**PsbP C-terminal domain-containing protein (CHLRE_16g678851v5), Chlamydomonas reinhardtii**

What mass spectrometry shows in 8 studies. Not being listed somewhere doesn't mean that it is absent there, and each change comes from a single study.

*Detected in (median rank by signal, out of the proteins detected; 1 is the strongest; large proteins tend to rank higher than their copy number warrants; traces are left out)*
cultured cells; rank 1800 of 3400 (7 studies, 1200 to 3200)

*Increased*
very low CO2 (24 h) vs high CO2, in wild type, in Chlamydomonas reinhardtii CC-4349 cells grown photoautotrophically: 2× (n=6)
very low CO2 (24 h) vs high CO2, in CP12 deletion mutant, in Chlamydomonas reinhardtii CC-4349 cells grown photoautotrophically: 1.6× (n=6)